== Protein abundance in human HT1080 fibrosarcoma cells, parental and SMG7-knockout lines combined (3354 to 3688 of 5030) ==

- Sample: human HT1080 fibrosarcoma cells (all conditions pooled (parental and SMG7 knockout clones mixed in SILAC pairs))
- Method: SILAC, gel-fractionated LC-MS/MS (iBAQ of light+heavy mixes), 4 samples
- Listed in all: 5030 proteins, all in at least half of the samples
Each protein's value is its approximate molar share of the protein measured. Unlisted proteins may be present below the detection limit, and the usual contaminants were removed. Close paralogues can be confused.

- ANAPC5; 6.4 ppm
- SCRIB; 6.4 ppm
- RAB4B; 6.4 ppm, detected in 3 of 4
- ACBD5; 6.4 ppm
- COG5; 6.4 ppm
- TBP/TBPL2; 6.4 ppm
- MYL6B; 6.4 ppm
- TNKS1BP1; 6.4 ppm
- DNAJB4; 6.4 ppm
- SLC4A7; 6.4 ppm
- POLR2A; 6.4 ppm
- PPAN; 6.4 ppm
- EIF2AK4; 6.4 ppm
- DAXX; 6.4 ppm
- GCDH; 6.3 ppm
- NFKB1; 6.3 ppm
- USP24; 6.3 ppm
- ACOT8; 6.3 ppm
- SUPT6H; 6.3 ppm
- C19orf12; 6.3 ppm, detected in 3 of 4
- FECH; 6.3 ppm
- TMED3; 6.3 ppm
- H6PD; 6.3 ppm
- AAGAB; 6.3 ppm, detected in 3 of 4
- COG6; 6.3 ppm
- ATG5; 6.3 ppm
- SLC35E1; 6.3 ppm
- WASHC2A/WASHC2C; 6.3 ppm
- JUNB; 6.3 ppm
- SETD3; 6.2 ppm
- GSTM2; 6.2 ppm
- PRIM2; 6.2 ppm
- TOM1; 6.2 ppm
- EARS2; 6.2 ppm
- GLMN; 6.2 ppm
- NUP98; 6.2 ppm
- UBA52; 6.2 ppm, detected in 3 of 4
- WASHC3; 6.2 ppm
- PDCD4; 6.2 ppm
- GPD1L; 6.2 ppm
- STAM; 6.2 ppm, detected in 3 of 4
- LARS2; 6.2 ppm
- UBR2; 6.2 ppm
- UQCC4; 6.2 ppm, detected in 3 of 4
- UBR1; 6.2 ppm
- ZBTB8OS; 6.1 ppm
- UPF2; 6.1 ppm
- VPS36; 6.1 ppm
- ZC3HC1; 6.1 ppm
- PRRC2A; 6.1 ppm
- TRIM3; 6.1 ppm
- TAF10; 6.1 ppm
- CCDC134; 6.1 ppm, detected in 3 of 4
- MFSD10; 6.1 ppm
- ATP13A1; 6.1 ppm
- GOLPH3L; 6.1 ppm
- RNF187; 6.1 ppm
- MED8; 6.1 ppm
- CNOT2; 6.1 ppm
- ETFDH; 6.1 ppm
- AFG2A; 6 ppm
- NFIC/NFIA; 6 ppm
- AVEN; 6 ppm
- GINS4; 6 ppm, detected in 3 of 4
- LTV1; 6 ppm
- MCCC1; 6 ppm
- CHAF1B; 6 ppm
- PALS2; 6 ppm
- TXLNG; 6 ppm, detected in 3 of 4
- COPG2; 6 ppm
- MPLKIP; 6 ppm
- MID1; 6 ppm
- MPRIP; 6 ppm
- POLR2I; 6 ppm, detected in 3 of 4
- SLC7A1; 6 ppm
- MED27; 6 ppm
- HINT3; 6 ppm
- CLASP1; 5.9 ppm
- BMS1; 5.9 ppm
- ATG4B; 5.9 ppm, detected in 3 of 4
- DCP1A; 5.9 ppm
- SMDT1; 5.9 ppm
- ZNF330; 5.9 ppm
- TMEM41A; 5.9 ppm
- SPOUT1; 5.9 ppm, detected in 3 of 4
- ERCC2; 5.8 ppm
- TBC1D17; 5.8 ppm
- ATP6AP1; 5.8 ppm
- UTP3; 5.8 ppm
- ARAF; 5.8 ppm
- C9orf78; 5.8 ppm, detected in 3 of 4
- HTT; 5.8 ppm
- DPCD; 5.8 ppm
- PLCB3; 5.8 ppm
- CRLF3; 5.8 ppm
- LPIN1; 5.8 ppm
- SMPD4; 5.8 ppm
- RNF113A; 5.7 ppm, detected in 3 of 4
- GDAP1; 5.7 ppm
- BAK1; 5.7 ppm
- BLOC1S2; 5.7 ppm
- ARIH1; 5.7 ppm, detected in 3 of 4
- MAFG; 5.7 ppm
- CEBPB; 5.7 ppm
- INTS1; 5.7 ppm
- BCKDHB; 5.7 ppm
- DOCK10; 5.7 ppm
- GPKOW; 5.7 ppm
- SLC25A17; 5.7 ppm
- PPP1R13L; 5.7 ppm
- ORC5; 5.7 ppm, detected in 3 of 4
- EIF5A2; 5.6 ppm, detected in 2 of 4
- RDH13; 5.6 ppm
- NUB1; 5.6 ppm
- TRIP10; 5.6 ppm
- TRMT1L; 5.6 ppm
- CAMK2G; 5.6 ppm
- ZNF593; 5.6 ppm
- SERPINE2; 5.6 ppm
- MYO6; 5.6 ppm
- CTCF; 5.6 ppm
- MSRB3; 5.5 ppm
- NSUN4; 5.5 ppm
- CHD1; 5.5 ppm
- SEC24D; 5.5 ppm
- KLF16; 5.5 ppm, detected in 3 of 4
- PTBP3; 5.5 ppm
- COMTD1; 5.5 ppm
- MGME1; 5.5 ppm
- MTRES1; 5.5 ppm
- LAMB3; 5.5 ppm
- MDP1; 5.5 ppm
- HSD17B8; 5.5 ppm
- FAM114A2; 5.5 ppm
- BAG5; 5.5 ppm
- NDUFAF5; 5.5 ppm
- YAF2; 5.5 ppm, detected in 3 of 4
- SMARCC2; 5.5 ppm
- SPATS2; 5.5 ppm
- VPS11; 5.4 ppm
- ACP5; 5.4 ppm
- ELMO2; 5.4 ppm
- DUS3L; 5.4 ppm
- RPS6KA3; 5.4 ppm
- BOLA1; 5.4 ppm
- VPS18; 5.4 ppm
- AKR1C1/AKR1C2; 5.4 ppm, detected in 3 of 4
- CALB2; 5.3 ppm
- UBR7; 5.3 ppm
- HEATR3; 5.3 ppm
- ATPAF2; 5.3 ppm, detected in 3 of 4
- MBLAC2; 5.3 ppm
- ARFRP1; 5.3 ppm
- HDAC3; 5.3 ppm
- NCK1; 5.3 ppm, detected in 3 of 4
- ELMOD2; 5.3 ppm
- MSI2; 5.3 ppm
- PLCG1; 5.3 ppm
- RIGI; 5.3 ppm
- TMEM201; 5.3 ppm
- SUMF1; 5.3 ppm
- COA1; 5.3 ppm, detected in 3 of 4
- PNPLA6; 5.3 ppm
- XRCC4; 5.2 ppm
- WFS1; 5.2 ppm
- TUT7; 5.2 ppm
- AURKB; 5.2 ppm
- CISD3; 5.2 ppm
- ASCC1; 5.2 ppm
- FAR1; 5.2 ppm
- NKRF; 5.2 ppm
- MYO19; 5.2 ppm
- GULP1; 5.2 ppm, detected in 3 of 4
- ATP6V0D2; 5.2 ppm
- LIMD1; 5.1 ppm
- PAPOLA; 5.1 ppm
- NDUFC1; 5.1 ppm
- TIMM10B; 5.1 ppm
- MTIF2; 5.1 ppm
- ZNF787; 5.1 ppm
- SRPK2; 5.1 ppm
- CORO7; 5.1 ppm
- ATR; 5.1 ppm
- ZC3H4; 5.1 ppm
- DNAAF10; 5.1 ppm
- RMND1; 5.1 ppm
- ATG16L1; 5.1 ppm, detected in 3 of 4
- SLAIN2; 5.1 ppm
- RAD50; 5.1 ppm
- SMARCB1; 5 ppm, detected in 3 of 4
- GLA; 5 ppm
- KDELR2; 5 ppm
- PBXIP1; 5 ppm
- BMI1; 5 ppm, detected in 3 of 4
- GTF2H2C/GTF2H2; 5 ppm
- QSOX2; 5 ppm
- PIK3R4; 5 ppm
- NAA16; 5 ppm, detected in 3 of 4
- NR2F2; 5 ppm
- DNAJC17; 5 ppm
- PLEKHF2; 5 ppm
- GTPBP1; 5 ppm
- MKRN2; 4.9 ppm
- OSBPL11; 4.9 ppm
- WDR70; 4.9 ppm
- DHX29; 4.9 ppm
- UEVLD; 4.9 ppm
- COX6A1; 4.9 ppm, detected in 3 of 4
- IKBKG; 4.9 ppm
- CFAP298; 4.9 ppm
- ISG15; 4.9 ppm, detected in 3 of 4
- FAM91A1; 4.9 ppm
- CDKN2AIP; 4.9 ppm
- SHC1; 4.9 ppm
- MBD2; 4.9 ppm
- EIF1B; 4.9 ppm, detected in 2 of 4
- NELFA; 4.9 ppm, detected in 3 of 4
- LMO7; 4.9 ppm
- SEC14L2; 4.9 ppm
- CCDC93; 4.9 ppm, detected in 3 of 4
- YTHDC1; 4.9 ppm
- IFIT3; 4.8 ppm
- CEPT1; 4.8 ppm, detected in 3 of 4
- ASH2L; 4.8 ppm
- PRKACB; 4.8 ppm
- BUD23; 4.8 ppm
- TBC1D4; 4.8 ppm
- MT-ND1; 4.8 ppm
- GNL3L; 4.8 ppm
- AP1S2; 4.8 ppm
- NCAM1; 4.8 ppm
- EML4; 4.8 ppm
- FMNL2; 4.8 ppm
- RTF1; 4.7 ppm
- YEATS4; 4.7 ppm
- C2orf49; 4.7 ppm, detected in 3 of 4
- LCMT1; 4.7 ppm
- NAA30; 4.7 ppm
- GPNMB; 4.7 ppm
- TAP2; 4.7 ppm
- NKIRAS1; 4.7 ppm
- AAK1; 4.7 ppm
- THOC1; 4.7 ppm
- PRORP; 4.7 ppm
- TNPO2; 4.7 ppm
- SCLY; 4.7 ppm, detected in 3 of 4
- SENP3; 4.7 ppm
- PDPR; 4.7 ppm
- ACADSB; 4.7 ppm
- PDE6D; 4.7 ppm, detected in 2 of 4
- RBIS; 4.7 ppm
- NDUFAF1; 4.7 ppm
- MINPP1; 4.6 ppm
- RINT1; 4.6 ppm
- ANO10; 4.6 ppm
- TERF2IP; 4.6 ppm
- VPS13C; 4.6 ppm
- LOX; 4.6 ppm
- SDC4; 4.6 ppm
- EFL1; 4.6 ppm
- ODAD1; 4.6 ppm, detected in 3 of 4
- BAD; 4.6 ppm, detected in 3 of 4
- H2AX; 4.6 ppm, detected in 3 of 4
- SYNE2; 4.6 ppm
- WDR13; 4.6 ppm, detected in 3 of 4
- TOX4; 4.6 ppm
- UBE4A; 4.6 ppm
- NUDT15; 4.6 ppm, detected in 3 of 4
- NFKB2; 4.6 ppm
- BRD4; 4.6 ppm
- MYO18A; 4.5 ppm
- PMM1; 4.5 ppm
- EHD3; 4.5 ppm, detected in 3 of 4
- NUP214; 4.5 ppm
- MTA1; 4.5 ppm
- MCFD2; 4.5 ppm, detected in 3 of 4
- LDAH; 4.5 ppm
- VPS35L; 4.5 ppm
- VPS53; 4.5 ppm
- MAPRE2; 4.5 ppm, detected in 2 of 4
- BLOC1S3; 4.5 ppm
- UBTD1; 4.5 ppm
- MTMR6; 4.5 ppm
- EPN2; 4.5 ppm, detected in 3 of 4
- TXNL4B; 4.5 ppm
- CDH2; 4.4 ppm
- PDF; 4.4 ppm
- STAT2; 4.4 ppm
- DCAF1; 4.4 ppm
- SMARCA1; 4.4 ppm
- PAPSS2; 4.4 ppm
- CYFIP2; 4.4 ppm
- CELF2; 4.4 ppm
- LRCH3; 4.4 ppm, detected in 3 of 4
- DDX51; 4.4 ppm
- GUSB; 4.4 ppm
- RNF25; 4.4 ppm
- PPP6R3; 4.4 ppm
- NR2C2AP; 4.4 ppm, detected in 3 of 4
- UBE3C; 4.4 ppm
- BRAT1; 4.4 ppm
- RTN4IP1; 4.4 ppm
- LRWD1; 4.4 ppm, detected in 3 of 4
- AFDN; 4.4 ppm
- DIS3L2; 4.4 ppm
- TRIP4; 4.4 ppm
- ABRAXAS2; 4.4 ppm, detected in 3 of 4
- ACOX3; 4.3 ppm
- WDR26; 4.3 ppm
- SMCHD1; 4.3 ppm
- CCDC9B; 4.3 ppm
- METTL9; 4.3 ppm
- STRN; 4.3 ppm
- LNPEP; 4.3 ppm
- CHAMP1; 4.3 ppm
- GINS1; 4.3 ppm
- ECSIT; 4.3 ppm
- TMEM223; 4.2 ppm
- GGPS1; 4.2 ppm
- RBPJ; 4.2 ppm
- FIBP; 4.2 ppm
- NAA35; 4.2 ppm
- TTI2; 4.2 ppm
- TP53BP1; 4.2 ppm
- PAF1; 4.2 ppm
- LRBA; 4.2 ppm
- MORF4L1; 4.2 ppm
- HS2ST1; 4.2 ppm
- PPFIBP1; 4.2 ppm
- KTI12; 4.2 ppm
- CPT1A; 4.2 ppm
- ERI1; 4.2 ppm, detected in 3 of 4
- SDAD1; 4.2 ppm
- ZCRB1; 4.1 ppm
- KNTC1; 4.1 ppm